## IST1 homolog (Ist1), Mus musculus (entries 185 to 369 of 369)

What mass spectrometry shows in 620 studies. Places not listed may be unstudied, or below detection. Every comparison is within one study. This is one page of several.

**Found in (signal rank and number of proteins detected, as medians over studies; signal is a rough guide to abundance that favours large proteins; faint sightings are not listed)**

  retina  no. 2100 of 5300 (8 studies, middle half 1600 to 2500)
  cerebral cortex  no. 2100 of 5600 (12 studies, middle half 1900 to 2800)
  MEF cells  no. 2000 of 5100 (1 study)
  lymph node T cells  no. 2400 of 7000 (1 study)
  iKras PDAC cells  no. 2000 of 5100 (1 study)
  ventral tegmental area  no. 1600 of 3200 (1 study)
  brainstem  no. 2000 of 5000 (2 studies, 1800 to 2300)
  muscle stem cells  no. 2200 of 5900 (2 studies, 1600 to 2800)
  Th2 cells  no. 2500 of 7200 (2 studies, 2400 to 2500)
  spleen T cells  no. 1700 of 3300 (1 study)
  right atrium  no. 2200 of 5500 (2 studies, 2000 to 2400)
  synovial fluid  no. 1300 of 2000 (1 study)
  reprogrammed hepatocytes  no. 1800 of 3800 (1 study)
  left atrium  no. 2100 of 5300 (2 studies, 1800 to 2400)
  alveolar macrophages  no. 1900 of 4000 (1 study)
  astrocytes  no. 2500 of 6800 (2 studies)
  ML-1 cells  no. 2500 of 7000 (1 study)
  head  no. 2300 of 5800 (1 study)
  cardiomyocytes  no. 2300 of 5800 (2 studies, 2200 to 2400)
  dentate gyrus granule cell layer  no. 1800 of 3700 (1 study)
  dorsal root ganglion  no. 2700 of 7900 (3 studies, 2400 to 3500)
  Hepa 1-6 cells  no. 2400 of 6100 (2 studies, 2000 to 2800)
  spinal cord  no. 1700 of 3300 (5 studies, 1200 to 2000)
  RIL-175 cells  no. 1300 of 1900 (1 study)
  RAW264.7 cells (Mus musculus with Streptococcus suis)  no. 1600 of 2800 (1 study)
  Y1 cells  no. 1800 of 3400 (1 study)
  pancreatic islets  no. 2300 of 5700 (6 studies, 1000 to 3400)
  embryonic stem cells  no. 2200 of 5100 (22 studies, middle half 1700 to 2700)
  subcutaneous white adipose tissue  no. 2400 of 6100 (3 studies, 2300 to 2800)
  Hoxb8-FL cells  no. 1600 of 2600 (1 study)
  immortalized macrophages  no. 2200 of 4900 (1 study)
  adipose tissue  no. 2500 of 6500 (1 study)
  quadriceps muscle  no. 2100 of 4700 (2 studies, 1700 to 2600)
  nucleus accumbens  no. 2300 of 5400 (1 study)
  hippocampal CA pyramidal cell layer  no. 1900 of 3800 (1 study)
  cardiac endothelial cells  no. 1400 of 2100 (1 study)
  superior mesenteric artery  no. 1500 of 2400 (1 study)
  cardiac outflow tract  no. 2500 of 6200 (1 study)
  bone marrow-derived macrophages (Mus musculus with Mycobacterium avium)  no. 1500 of 2100 (1 study)
  mast cells  no. 2600 of 6600 (1 study)
  bEnd.3 cells  no. 2300 of 5300 (2 studies, 2100 to 2500)
  Pfa1 embryonic fibroblasts  no. 1700 of 2800 (1 study)
  epididymal white adipose tissue  no. 2400 of 5500 (4 studies, 2100 to 3000)
  blood plasma  no. 1600 of 2400 (1 study)
  activated splenocytes  no. 2300 of 5000 (1 study)
  brown adipose tissue  no. 2200 of 4700 (7 studies, 1700 to 3000)
  NIH-3T3 cells  no. 2400 of 5300 (6 studies, 1500 to 3200)
  right ventricle  no. 2300 of 4900 (3 studies, 2200 to 3200)
  heart left ventricle  no. 2300 of 5000 (3 studies, 1700 to 3200)
  corpus callosum  no. 2400 of 5100 (2 studies, 2300 to 2500)
  heart  no. 2300 of 4800 (18 studies, middle half 2100 to 2700)
  lung adenocarcinoma cells  no. 2500 of 5500 (1 study)
  back skin  no. 2000 of 3600 (1 study)
  forearm bone  no. 2700 of 6400 (1 study)
  cytotoxic T cells  no. 2700 of 6600 (5 studies, 1300 to 3600)
  cortical cultures (Mus musculus with Human alphaherpesvirus 1)  no. 2200 of 4100 (1 study)
  soleus muscle  no. 2400 of 4900 (4 studies, 2200 to 2500)
  naive CD4+ T cells  no. 1900 of 3100 (3 studies, 1000 to 2100)
  tendon  no. 2100 of 3600 (1 study)
  AML cells  no. 2600 of 5600 (1 study)
  cortical cultures  no. 2300 of 4200 (1 study)
  Hoxb8 progenitor cells  no. 2500 of 4800 (1 study)
  femur  no. 2800 of 6200 (1 study)
  forebrain excitatory neurons  no. 2500 of 4700 (1 study)
  calvaria  no. 2500 of 4600 (1 study)
  nucleus pulposus  no. 2400 of 4300 (1 study)
  pelvis  no. 2900 of 6100 (1 study)
  T-cell blasts  no. 2400 of 4100 (1 study)
  skeletal muscle  no. 2400 of 4100 (6 studies, 1700 to 3500)
  midbrain  no. 2700 of 5100 (1 study)
  muscle-tendon junction  no. 2200 of 3400 (1 study)
  pericytes  no. 2700 of 5000 (1 study)
  lung tumor  no. 2900 of 5500 (1 study)
  NCU10K cells  no. 2400 of 3600 (1 study)
  left ventricle  no. 2800 of 4900 (4 studies, 2400 to 3100)
  Ba/F3 cells  no. 2900 of 5300 (2 studies, 2600 to 3200)
  MIN6 cells  no. 3700 of 8300 (1 study)
  cortico-hippocampal neurons  no. 2500 of 3800 (1 study)
  gastruloids  no. 2900 of 5000 (1 study)
  Th17 cells  no. 3200 of 6000 (1 study)
  liver endothelial cells  no. 2600 of 4100 (1 study)
  kidney medullary cells  no. 2700 of 4200 (1 study)
  C2C12 myotubes  no. 2500 of 3800 (3 studies, 2300 to 3400)
  calvarial osteoblasts  no. 3000 of 4800 (1 study)
  E0771 cells  no. 3500 of 6000 (1 study)
  cancer-associated fibroblasts  no. 3500 of 5500 (1 study)
  diaphragm  no. 3700 of 6100 (1 study)
  primary myoblasts  no. 3400 of 5000 (2 studies, 2700 to 4100)
  CGR8 cells  no. 3700 of 6000 (1 study)
  MH22a cells  no. 3900 of 6300 (1 study)
  γδT17 cells  no. 4000 of 6100 (1 study)

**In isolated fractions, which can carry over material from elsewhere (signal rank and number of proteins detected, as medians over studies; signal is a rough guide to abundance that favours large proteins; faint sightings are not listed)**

  B16-F1R2 cells, extracellular vesicles  no. 150 of 1500 (1 study)
  T-cell blasts, exosomes  no. 240 of 3100 (1 study)
  B16-F10 cells, extracellular vesicles  no. 200 of 1400 (2 studies, 160 to 240)
  dermal microvascular endothelial cells, extracellular vesicles  no. 310 of 3300 (1 study)
  E0771 LM2 cells, plasma membrane  no. 320 of 3300 (1 study)
  cytotoxic T cells, extracellular vesicles  no. 220 of 1500 (1 study)
  B16-F1 cells, extracellular vesicles  no. 280 of 1500 (1 study)
  T-cell blasts, T-cell immunological synaptosomes  no. 500 of 3300 (1 study)
  bone marrow-derived macrophages, phagosomes  no. 420 of 2100 (1 study)
  striatum synaptosomes, synaptosomes  no. 470 of 2500 (1 study)
  cultured cancer cell lines, extracellular vesicles  no. 360 of 1400 (1 study)
  stem cells, chromatin  no. 670 of 4300 (1 study)
  MC3T3-E1 cells, matrix vesicles  no. 460 of 1600 (1 study)
  cortical neuron neurites, neurites  no. 830 of 4500 (1 study)
  bone marrow neutrophils, neutrophil extracellular traps (Mus musculus with SFTS virus)  no. 800 of 4200 (1 study)
  bone marrow, cytoplasm  no. 1100 of 7300 (1 study)
  MH-S cells, extracellular vesicles  no. 920 of 4300 (1 study)
  brain, synaptoneurosomes  no. 940 of 4300 (1 study)
  lung, extracellular vesicles  no. 860 of 3600 (1 study)
  cancer-associated fibroblasts, culture medium  no. 950 of 3400 (1 study)
  brain microvessels, microvascular fragments  no. 1600 of 9100 (1 study)
  bone marrow, membranes  no. 1500 of 8500 (1 study)
  brain, synaptic vesicles  no. 930 of 3100 (1 study)
  cortical neuron soma, soma  no. 1300 of 5800 (1 study)
  C2C12 cells, cytoplasm  no. 1400 of 6900 (1 study)
  bone marrow neutrophils, neutrophil extracellular traps  no. 1200 of 4600 (1 study)
  brown adipose tissue, mitochondria  no. 1200 of 4300 (1 study)
  cerebral cortex, synaptosomes  no. 1400 of 4800 (1 study)
  hippocampus, synaptosomes  no. 1400 of 5000 (3 studies, 1200 to 2300)
  gonadal white adipocytes, culture medium  no. 1700 of 6900 (1 study)
  C2C12 cells, nucleus  no. 1600 of 5800 (1 study)

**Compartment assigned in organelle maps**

  cytoplasm  liver

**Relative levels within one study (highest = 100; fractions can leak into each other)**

  cultured microglia 100, BV-2 cells 48, microglia 24
  small intestine 100, kidney 80, lung 70, stomach 69, down to skeletal muscle 39
  paw skin 100, sciatic nerve 50, dorsal root ganglion 41, dorsal spinal cord 40
  fractions of 4T1 cells: small extracellular vesicles 100, motile vesicles 24, blebbisomes 17, large extracellular vesicles 17, down to 2800 g pellet 12

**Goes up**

  low-quality vs standard-quality feeder layer, medium at 16 h — conditioned medium of lethally irradiated mouse 3T3-J2 fibroblast feeder cells — 4.8× (n=3)
  LPS (24 h) vs untreated, wild type — bone marrow-derived macrophages from mice — 1.6× (n=3)
  Acly shRNA knockdown vs control — mouse C3H10T1/2 cells — 1.7× (n=3)
  120 h vs 0 h — mouse embryonic stem cell-derived gastruloids — 1.6× (n=3)
  day 4 neutrophils vs day 0 progenitors, control cells — neutrophils differentiated from mouse Hoxb8 cells for 4 days vs mouse Hoxb8 cell-derived progenitors, before differentiation — 2.1× (n=3)
  Pam3CSK4 (100 ng/mL, 6 h) vs untreated — immortalized bone-marrow-derived macrophages from mice — 1.7× (n=3)
  transfected Kdo2-lipid A (1 ng/mL, 24 h) vs untreated — immortalized bone-marrow-derived macrophages from mice — 1.7× (n=3)
  Pam3CSK4 priming then transfected Kdo2-lipid A vs untreated — immortalized bone-marrow-derived macrophages from mice — 1.8× (n=3)
  Pam3CSK4 priming then transfected lipid IVa vs untreated — immortalized bone-marrow-derived macrophages from mice — 1.7× (n=3)
  differentiated enterocyte-like state (Wnt inhibition with IWP-2) vs crypt-like state (Wnt stimulation with CHIR99021) — mini-gut organoids grown from mouse Lgr5+ intestinal stem cells in Matrigel — 1.7× (n=3)
  differentiated (Wnt inhibition, IWP-2) vs crypt-like (Wnt stimulation, CHIR99021) — mini-gut organoids grown in Matrigel from mouse Lgr5+ intestinal stem cells — 1.7× (n=3)
  Neisseria OMVs (50 µg/mL, 24 h) vs PBS — mouse macrophages in culture — 2.1× (n=3)
  beta-cell Vps41 knockout vs floxed control — pancreatic islets of female mice — 1.5× (n=3)
  Pkp2 conditional knockout vs control — right ventricle of mice — 1.4× (n=5)

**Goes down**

  high-fat diet vs normal chow diet — aorta arch of adult male Ldlr-/- mice — 1.9× (n=5)
  anti-CD40 + IL-4 (40 h) vs naive — B cells purified from lymph nodes of adult C57BL/6 mice — 2× (n=3)
  anti-IgM (40 h) vs naive — B cells purified from lymph nodes of adult C57BL/6 mice — 1.8× (n=3)
  anti-IgM + anti-CD40 (40 h) vs naive — B cells purified from lymph nodes of adult C57BL/6 mice — 2.3× (n=3)
  anti-IgM + anti-CD40 + IL-4 (40 h) vs naive — B cells purified from lymph nodes of adult C57BL/6 mice — 2.3× (n=3)
  anti-IgM + IL-4 (40 h) vs naive — B cells purified from lymph nodes of adult C57BL/6 mice — 2.4× (n=3)
  CD3/CD28 stimulation for 48 h vs not stimulated, Foxk1 knockout — CD8+ T cells from wild-type mice — 2.4× (n=4)
  wild-type C. rodentium-attached cells (6 dpi) vs uninfected — EpCAM+ colonic epithelial cells sorted from distal colon of C57BL/6 mice — 1.7× (n=3)
  CRM12 C. rodentium-attached cells (6 dpi) vs uninfected — EpCAM+ colonic epithelial cells sorted from distal colon of C57BL/6 mice — 1.4× (n=3)
  24 h of epiblast-like cell induction vs untreated — mouse embryonic stem cells (E14TG2a) differentiated towards epiblast-like cells — 1.6× (n=4)
  48 h of epiblast-like cell induction vs untreated — mouse embryonic stem cells (E14TG2a) differentiated towards epiblast-like cells — 2.7× (n=4)
  72 h of epiblast-like cell induction vs untreated — mouse embryonic stem cells (E14TG2a) differentiated towards epiblast-like cells — 1.7× (n=4)
  serum/LIF steady state vs 2iL ground state — mouse E14Tg2a embryonic stem cells — 2.1× (n=3)
  epiblast-like stem cells (72 h) vs 2iL ground state — mouse E14Tg2a embryonic stem cells — 1.9× (n=3)
  2iL to serum/LIF for 1 day vs 2iL — mouse E14Tg2a embryonic stem cells — 1.8× (n=3)
  2iL to serum/LIF for 3 days vs 2iL — mouse E14Tg2a embryonic stem cells — 2.1× (n=3)
  2iL to serum/LIF for 7 days vs 2iL — mouse E14Tg2a embryonic stem cells — 1.6× (n=3)
  SEKI melanoma xenograft cachexia vs tumour-free controls, males — liver of BALB/c nude mice — 1.4× (n=2)
  liver-specific Lonp1 knockout vs wild type — liver of mice — 2× (n=3)
  EVs from cytokine-treated cells vs EVs from untreated cells — small extracellular vesicles secreted by mouse MIN6 beta cells — quantified only in control EVs (n=3)
  4F mini-oocytes (day 21) vs in vivo fully grown oocytes — oocyte-like cells (mini-oocytes) induced in culture from mouse embryonic stem cells vs fully grown oocytes collected from ovaries of mice — 1.6× (n=3)
  bafilomycin A1 vs mock — MutuDC dendritic cell line from mouse — 1.6× (n=3)
  corneal abrasion (18 h) vs basal, in Pax6+/+ mice — tears of adult female mice — 1.5× (n=5)
  Pax6+/- mutant vs Pax6+/+ control, basal tears — tears of adult female mice — 1.5× (n=5)

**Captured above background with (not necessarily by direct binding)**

  astrocyte TurboID pull-down vs tdTomato control pull-down, both PBS-injected — streptavidin pull-downs of biotinylated proteins from cortex of adult mice with astrocyte-specific AAV expression — 6× (n=3)
  astrocyte TurboID pull-down vs tdTomato control pull-down, both LPS-injected — streptavidin pull-downs of biotinylated proteins from cortex of adult mice with astrocyte-specific AAV expression — 11× (n=3)
  APEX2-CDK3 proximity labeling vs control AAV — biotin-phenol proximity-labeled streptavidin pull-downs from AAV-infected primary mouse cortical neurons — 4.1× (n=3)
  APEX2 labeling vs APEX2-negative control — streptavidin pull-downs from medial forebrain bundle of adult mice with APEX2 expressed in dopaminergic neurons — quantified only in MFB APEX2 (n=4)
  CHD1 antibody pull-down vs IgG control pull-down — anti-CHD1 pull-downs of crosslinked chromatin from mouse prostate adenocarcinoma epithelial cells vs anti-IgG pull-downs of crosslinked chromatin from mouse prostate adenocarcinoma epithelial cells — quantified only in CHD1 RIME (n=2)
  PSD-targeted TurboID vs no TurboID — streptavidin pull-downs from somatosensory cortex of Tlx3-Cre mice (layer 5 IT neurons) — 2× (n=2)
  Anxa1-Cre APEX2 pull-down vs Cre-negative control, Lrrk2 G2019S vehicle — streptavidin pull-downs of APEX2-biotinylated proteins from the substantia nigra pars compacta of adult mice with Anxa1-Cre-targeted dopamine neurons — quantified only in G2019S vehicle (n=3)

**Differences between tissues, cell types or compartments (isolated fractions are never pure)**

  MoVes vs small EVs — extracellular vesicles from mouse 4T1 breast cancer cells — 3.8× lower (n=3)
  kidney vs liver, ZT4 — Mus musculus nuclear extract — 2× higher (n=3)
  kidney vs liver, ZT7 — Mus musculus nuclear extract — 2.2× higher (n=3)
  nucleus vs whole cell input — mouse neural stem cells — 1.9× lower (n=4)
  pDC vs cDC1 — Mus musculus — 1.6× higher (n=4)
  podocytes vs endothelial cells — Mus musculus — 1.6× higher (n=5)
  TIS vs parental cell lysate — Mus musculus T-cell blasts — 22× higher (n=3)
  exosomes vs parental cell lysate — Mus musculus T-cell blasts — 84× higher (n=3)
  TIS vs parental cell lysate — Mus musculus T-cell blasts — 32× higher (n=3)
  exosomes vs parental cell lysate — Mus musculus T-cell blasts — 18× higher (n=3)

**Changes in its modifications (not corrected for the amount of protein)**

  Y245 phosphorylation (Q9CX00): insulin (100 nM, 10 min) vs no insulin, in control cells — mouse 3T3-L1 adipocytes differentiated in culture — quantified only in control insulin (n=6)
  Y245 phosphorylation (Q9CX00): insulin (100 nM, 10 min) vs no insulin, in dexamethasone-treated cells — mouse 3T3-L1 adipocytes differentiated in culture — quantified only in dex insulin (n=4)
  Y43 phosphotyrosine (Q9CX00): Fgfr2 lacking exon 18 vs full-length Fgfr2 — mouse NMuMG mammary epithelial cells stably expressing the indicated construct — 2.3× lower (n=3)